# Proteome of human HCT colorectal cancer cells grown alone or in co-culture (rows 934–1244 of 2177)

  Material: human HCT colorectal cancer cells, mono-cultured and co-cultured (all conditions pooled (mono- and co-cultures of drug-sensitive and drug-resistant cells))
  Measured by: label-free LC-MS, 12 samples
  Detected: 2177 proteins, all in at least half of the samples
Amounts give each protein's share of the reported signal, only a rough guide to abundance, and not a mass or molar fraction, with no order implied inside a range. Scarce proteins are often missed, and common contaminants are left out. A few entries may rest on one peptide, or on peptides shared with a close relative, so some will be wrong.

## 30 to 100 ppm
  A0A096LPI6 Utp12 domain-containing protein
  ABHD14B Putative protein-lysine deacylase ABHD14B
  ABRACL Costars family protein ABRACL
  ACTR1A Alpha-centractin
  ACYP1 Acylphosphatase
  ADAR Double-stranded RNA-specific adenosine deaminase
  ADRM1 Proteasomal ubiquitin receptor ADRM1
  ADSL Adenylosuccinate lyase
  ADSS2 Adenylosuccinate synthetase isozyme 2
  AIFM1 Apoptosis-inducing factor 1, mitochondrial
  ANKS1A Ankyrin repeat and SAM domain-containing protein 1A
  AP3B1 AP-3 complex subunit beta-1
  APEH Acylamino-acid-releasing enzyme
  APMAP Adipocyte plasma membrane-associated protein
  APOBEC3C DNA dC->dU-editing enzyme APOBEC-3C
  APOL2 Apolipoprotein L2
  ARFGAP2 ADP-ribosylation factor GTPase-activating protein 2
  ATOX1 Copper transport protein ATOX1
  ATP1B3 Sodium/potassium-transporting ATPase subunit beta-3
  ATP5IF1 ATPase inhibitor, mitochondrial
  ATP5ME ATP synthase F(0) complex subunit e, mitochondrial
  ATP5PB ATP synthase peripheral stalk subunit b, mitochondrial
  ATP6V0D1 V-type proton ATPase subunit
  ATP6V1B2 V-type proton ATPase subunit B, brain isoform
  ATXN10 Ataxin-10
  B2M Beta-2-microglobulin
  BAG6 BCL2-associated athanogene 6
  BANF1 Barrier-to-autointegration factor
  BMS1 Ribosome biogenesis protein BMS1 homolog
  BPNT1 3'(2'),5'-bisphosphate nucleotidase 1
  BTF3L4 Transcription factor BTF3 homolog 4
  C11orf98 Uncharacterized protein C11orf98
  CACTIN Splicing factor Cactin
  CAD Multifunctional protein CAD
  CARS1 Cysteinyl-tRNA synthetase
  CAT Catalase
  CCDC180 Coiled-coil domain-containing protein 180
  CD44 CD44 antigen
  CFAP20 Cilia- and flagella-associated protein 20
  CFL2 Cofilin-2
  CIAPIN1 Anamorsin
  CKMT1A Creatine kinase U-type, mitochondrial
  CLIC4 Chloride intracellular channel protein 4
  CLNS1A Chloride channel, nucleotide sensitive 1A
  CLPTM1 Cleft lip and palate transmembrane protein 1
  CLTB Clathrin light chain B
  COPE Coatomer subunit epsilon
  COPZ1 Coatomer subunit zeta-1
  CORO1B Coronin-1B
  COX17 Cytochrome c oxidase copper chaperone
  COX6B1 Cytochrome c oxidase subunit 6B1
  COX7A2 Cytochrome c oxidase subunit 7A2, mitochondrial
  CPSF6 Cleavage and polyadenylation specificity factor subunit 6
  CRK Adapter molecule crk
  CRKL Crk-like protein
  CSNK1A1 Casein kinase I isoform alpha
  CSRP1 Cysteine and glycine-rich protein 1
  CTDSPL2 CTD small phosphatase-like protein 2
  CTNND1 Catenin delta-1
  CUL4A Cullin-4A
  CYB5B Cytochrome b5 type B
  CYC1 Cytochrome c1, heme protein, mitochondrial
  CYRIB CYFIP-related Rac1 interactor B
  DCTN2 Dynactin subunit 2
  DCXR L-xylulose reductase
  DDOST Dolichyl-diphosphooligosaccharide--protein glycosyltransferase 48 kDa subunit
  DDX19A ATP-dependent RNA helicase DDX19A
  DDX24 ATP-dependent RNA helicase DDX24
  DDX27 Probable ATP-dependent RNA helicase DDX27
  DDX41 Probable ATP-dependent RNA helicase DDX41
  DDX42 ATP-dependent RNA helicase DDX42
  DGUOK Deoxyguanosine kinase, mitochondrial
  DIABLO Diablo IAP-binding mitochondrial protein
  DLAT Acetyltransferase component of pyruvate dehydrogenase complex
  DNAJB2 DnaJ homolog subfamily B member 2
  DNAJB9 DnaJ homolog subfamily B member 9
  DNAJC7 DnaJ homolog subfamily C member 7
  DNM1L Dynamin-1-like protein
  DNM2 Dynamin-2
  DNPEP Aspartyl aminopeptidase
  DNPH1 5-hydroxymethyl-dUMP N-hydrolase
  DNTTIP2 Deoxynucleotidyltransferase terminal-interacting protein 2
  DPM3 Dolichol-phosphate mannosyltransferase subunit 3
  DRG1 Developmentally-regulated GTP-binding protein 1
  DSP Desmoplakin
  ECHS1 Enoyl-CoA hydratase, mitochondrial
  EEF1E1-BLOC1S5 EEF1E1-BLOC1S5 readthrough (NMD candidate)
  EHD4 EH domain-containing protein 4
  EIF1AX Eukaryotic translation initiation factor 1A, X-chromosomal
  EIF2AK2 Interferon-induced, double-stranded RNA-activated protein kinase
  EIF3J Eukaryotic translation initiation factor 3 subunit J
  EIF5 Eukaryotic translation initiation factor 5
  ELOB Elongin-B
  EMC8 ER membrane protein complex subunit 8
  EMG1 Ribosomal RNA small subunit methyltransferase NEP1
  ENOPH1 Enolase-phosphatase E1
  ENSA Alpha-endosulfine
  EPCAM Epithelial cell adhesion molecule
  EPPK1 Epiplakin
  FH Fumarate hydratase, mitochondrial
  FKBP3 Peptidyl-prolyl cis-trans isomerase FKBP3
  FTH1 Ferritin heavy chain
  FUBP3 Far upstream element-binding protein 3
  FXR1 Fragile X mental retardation syndrome-related protein 1
  GAR1 H/ACA ribonucleoprotein complex subunit 1
  GET3 ATPase GET3
  GFUS GDP-L-fucose synthase
  GLRX Glutaredoxin-1
  GNPDA1 Glucosamine-6-phosphate deaminase 1
  GNS N-acetylglucosamine-6-sulfatase
  GOLGA3 Golgin subfamily A member 3
  GORASP2 Golgi reassembly-stacking protein 2
  GPD2 Glycerol-3-phosphate dehydrogenase, mitochondrial
  GRB2 Growth factor receptor-bound protein 2
  GRHPR Glyoxylate reductase/hydroxypyruvate reductase
  GRSF1 G-rich sequence factor 1
  GSPT1 Eukaryotic peptide chain release factor GTP-binding subunit ERF3A
  GTF2F1 General transcription factor IIF subunit 1
  GTSF1 Family with sequence similarity 112, member B, isoform CRA_b
  H2AC21 Histone H2A type 2-B
  HCFC1 Host cell factor 1
  HK2 Hexokinase
  HLA-C HLA class I histocompatibility antigen, C alpha chain
  HNRNPH2 Heterogeneous nuclear ribonucleoprotein H2
  HNRNPUL2-BSCL2 Heterogeneous nuclear ribonucleoprotein U-like protein 2
  HSDL2 Hydroxysteroid dehydrogenase-like protein 2
  HSP90AA4P Putative heat shock protein HSP 90-alpha A4
  IDH3B Isocitrate dehydrogenase [NAD] subunit beta, mitochondrial
  ILKAP Integrin-linked kinase-associated serine/threonine phosphatase 2C
  IMPA1 Inositol-1-monophosphatase
  JPT2 Jupiter microtubule associated homolog 2
  KPNA3 Importin subunit alpha-4
  LACTB2 Endoribonuclease LACTB2
  LARP7 La-related protein 7
  LONP1 Lon protease homolog, mitochondrial
  LRRC47 Leucine-rich repeat-containing protein 47
  LSM3 U6 snRNA-associated Sm-like protein LSm3
  LSM6 U6 snRNA-associated Sm-like protein LSm6
  LUC7L3 Luc7-like protein 3
  LYPLA2 Acyl-protein thioesterase 2
  MARS1 Methionine--tRNA ligase, cytoplasmic
  MCM3 DNA replication licensing factor MCM3
  MCMBP Mini-chromosome maintenance complex-binding protein
  ME1 NADP-dependent malic enzyme
  MPI Mannose-6-phosphate isomerase
  MRPL20 Large ribosomal subunit protein bL20m
  MRPS15 Small ribosomal subunit protein uS15m
  MRPS2 Small ribosomal subunit protein uS2m
  MRPS22 Small ribosomal subunit protein mS22
  MT-CO2 Cytochrome c oxidase subunit 2
  MT1E Metallothionein-1E
  MTHFD2 Methenyltetrahydrofolate cyclohydrolase
  NAA10 N-alpha-acetyltransferase 10
  NACAD NAC-alpha domain-containing protein 1
  NAXE NAD(P)H-hydrate epimerase
  NDUFA5 NADH dehydrogenase [ubiquinone] 1 alpha subcomplex subunit 5
  NFKB2 Nuclear factor NF-kappa-B p100 subunit
  NHP2 H/ACA ribonucleoprotein complex subunit 2
  NIFK MKI67 FHA domain-interacting nucleolar phosphoprotein
  NIPSNAP2 Protein NipSnap homolog 2
  NLN Neurolysin, mitochondrial
  NOP2 28S rRNA (cytosine(4447)-C(5))-methyltransferase
  NPC2 Epididymal secretory protein E1
  NPLOC4 Nuclear protein localization protein 4 homolog
  NSUN2 RNA cytosine C(5)-methyltransferase NSUN2
  NT5DC1 5'-nucleotidase domain-containing protein 1
  NUCKS1 Nuclear ubiquitous casein and cyclin-dependent kinase substrate 1
  NUDCD1 NudC domain-containing protein 1
  NUDT19 Acyl-coenzyme A diphosphatase NUDT19
  NUP93 Nuclear pore complex protein Nup93
  NXN Nucleoredoxin
  OAT Ornithine aminotransferase, mitochondrial
  OGDH 2-oxoglutarate dehydrogenase complex component E1
  PABPN1 Polyadenylate-binding protein 2
  PAFAH1B1 Platelet-activating factor acetylhydrolase IB subunit beta
  PAK2 Serine/threonine-protein kinase PAK 2
  PAPOLA Poly(A) polymerase alpha
  PBK Lymphokine-activated killer T-cell-originated protein kinase
  PCMT1 Protein-L-isoaspartate(D-aspartate) O-methyltransferase
  PCNP PEST proteolytic signal-containing nuclear protein
  PDAP1 28 kDa heat- and acid-stable phosphoprotein
  PEPD Xaa-Pro dipeptidase
  PFKM ATP-dependent 6-phosphofructokinase, muscle type
  PGP Glycerol-3-phosphate phosphatase
  PGRMC1 Membrane-associated progesterone receptor component 1
  PHPT1 14 kDa phosphohistidine phosphatase
  PKP3 Plakophilin-3
  PKP4 Plakophilin-4
  PLS1 Plastin-1
  PMM2 Phosphomannomutase 2
  PNN Pinin
  PNPO Pyridoxal 5'-phosphate synthase
  POLR1B DNA-directed RNA polymerase I subunit RPA2
  PPAT Amidophosphoribosyltransferase
  PPIF Peptidyl-prolyl cis-trans isomerase F, mitochondrial
  PPIH Peptidyl-prolyl cis-trans isomerase
  PPME1 Protein phosphatase methylesterase 1
  PPP1CA Serine/threonine-protein phosphatase PP1-alpha catalytic subunit
  PPP1CB Serine/threonine-protein phosphatase PP1-beta catalytic subunit
  PPP2CB Serine/threonine-protein phosphatase 2A catalytic subunit beta isoform
  PPP3R1 Calcineurin subunit B type 1
  PPP5C Serine/threonine-protein phosphatase
  PPP6R3 Serine/threonine-protein phosphatase 6 regulatory subunit 3
  PREP Prolyl endopeptidase
  PRPF40A Pre-mRNA-processing factor 40 homolog A
  PSD2 PH and SEC7 domain-containing protein 2
  PSMD9 26S proteasome non-ATPase regulatory subunit 9
  PSPC1 Paraspeckle component 1
  PTGES2 Microsomal prostaglandin E synthase 2
  PTPA Serine/threonine-protein phosphatase 2A activator
  RAB21 Ras-related protein Rab-21
  RAD23A UV excision repair protein RAD23 homolog A
  RALY RNA-binding protein Raly
  RAP2C Ras-related protein Rap-2c
  RAVER1 Ribonucleoprotein PTB-binding 1
  RBBP4 Histone-binding protein RBBP4
  RBM12B RNA-binding protein 12B
  RBM14 RNA-binding protein 14
  RBM8A RNA-binding protein 8A
  RCN1 Reticulocalbin-1
  RDX Radixin
  RETSAT All-trans-retinol 13,14-reductase
  RNF5 E3 ubiquitin-protein ligase RNF5
  RNPEP Aminopeptidase B
  RNPS1 RNA-binding protein with serine-rich domain 1
  RO60 RNA-binding protein RO60
  RPA2 Replication protein A 32 kDa subunit
  RPA3 Replication protein A 14 kDa subunit
  RPF2 Ribosome production factor 2 homolog
  RRM2 Ribonucleoside-diphosphate reductase subunit M2
  RRP9 U3 small nucleolar RNA-interacting protein 2
  S100A14 Protein S100-A14
  SAMD9 Sterile alpha motif domain-containing protein 9
  SART3 Spliceosome associated factor 3, U4/U6 recycling protein
  SCP2 Sterol carrier protein 2
  SDHB Succinate dehydrogenase [ubiquinone] iron-sulfur subunit, mitochondrial
  SEC13 Protein SEC13 homolog
  SEC23B Protein transport protein Sec23B
  SEC31A Protein transport protein Sec31A
  SEPTIN11 Septin
  SERPINB6 Serpin B6
  SFXN1 Sideroflexin-1
  SH3BGRL Adapter SH3BGRL
  SLC16A3 Monocarboxylate transporter 4
  SLC2A1 Solute carrier family 2, facilitated glucose transporter member 1
  SLIRP SRA stem-loop-interacting RNA-binding protein, mitochondrial
  SMS Spermine synthase
  SMU1 WD40 repeat-containing protein SMU1
  SNRPA1 U2 small nuclear ribonucleoprotein A'
  SNX3 Sorting nexin-3
  SPATA31D1 Spermatogenesis-associated protein 31D1
  SPCS2 Signal peptidase complex subunit 2
  SPTAN1 Spectrin alpha chain, non-erythrocytic 1
  SQSTM1 Sequestosome-1
  SRM Spermidine synthase
  SRP19 Signal recognition particle 19 kDa protein
  SRP54 Signal recognition particle 54 kDa protein
  SRP68 Signal recognition particle subunit SRP68
  SRP9 Signal recognition particle 9 kDa protein
  SRPRA Signal recognition particle receptor subunit alpha
  SRSF5 Serine/arginine-rich splicing factor 5
  SSR1 Signal sequence receptor subunit alpha
  SSU72 RNA polymerase II subunit A C-terminal domain phosphatase SSU72
  STAU1 Double-stranded RNA-binding protein Staufen homolog 1
  STK39 STE20/SPS1-related proline-alanine-rich protein kinase
  STOML2 Stomatin-like protein 2, mitochondrial
  STUB1 E3 ubiquitin-protein ligase CHIP
  SUCLG2 Succinate--CoA ligase [GDP-forming] subunit beta, mitochondrial
  SUGP2 SURP and G-patch domain-containing protein 2
  SUMO1 Small ubiquitin-related modifier 1
  TBL1X F-box-like/WD repeat-containing protein TBL1X
  TCEA1 Transcription elongation factor A protein 1
  TFRC Transferrin receptor protein 1
  TIMM13 Mitochondrial import inner membrane translocase subunit Tim13
  TIMM44 Mitochondrial import inner membrane translocase subunit TIM44
  TJP1 Tight junction protein ZO-1
  TM9SF2 Transmembrane 9 superfamily member 2
  TMA7 Translation machinery-associated protein 7
  TMED7-TICAM2 Protein TMED7-TICAM2
  TMED9 Transmembrane emp24 domain-containing protein 9
  TOMM22 Mitochondrial import receptor subunit TOM22 homolog
  TOMM40 Mitochondrial import receptor subunit TOM40 homolog
  TOMM70 Mitochondrial import receptor subunit TOM70
  TP53I3 Quinone oxidoreductase PIG3
  TPP1 Tripeptidyl-peptidase 1
  TRA2A Transformer-2 protein homolog alpha
  TRA2B Transformer-2 protein homolog beta
  TRIR Telomerase RNA component interacting RNase
  TUBB2A Tubulin beta-2A chain
  UBAP2L Ubiquitin-associated protein 2-like
  UBE2D3 Ubiquitin-conjugating enzyme E2 D3
  UBE2Z Ubiquitin-conjugating enzyme E2 Z
  UBQLN1 Ubiquilin-1
  UFD1 Ubiquitin recognition factor in ER-associated degradation protein 1
  UGDH UDP-glucose 6-dehydrogenase
  UMPS Uridine 5'-monophosphate synthase
  UQCRH Cytochrome b-c1 complex subunit 6, mitochondrial
  USP15 Ubiquitin carboxyl-terminal hydrolase 15
  USP7 Ubiquitin carboxyl-terminal hydrolase 7
  UTP18 U3 small nucleolar RNA-associated protein 18 homolog
  UTP23 rRNA-processing protein UTP23 homolog
  VBP1 Prefoldin subunit 3
  VMA21 Vacuolar ATPase assembly integral membrane protein VMA21
  VPS26A Vacuolar protein sorting-associated protein 26A
  VRK1 Serine/threonine-protein kinase VRK1
  WDR36 WD repeat-containing protein 36
  WDR77 Methylosome protein WDR77
  XPNPEP1 Xaa-Pro aminopeptidase 1
  YTHDF2 YTH domain-containing family protein 2
  YTHDF3 YTH domain-containing family protein 3
  ZYX Zyxin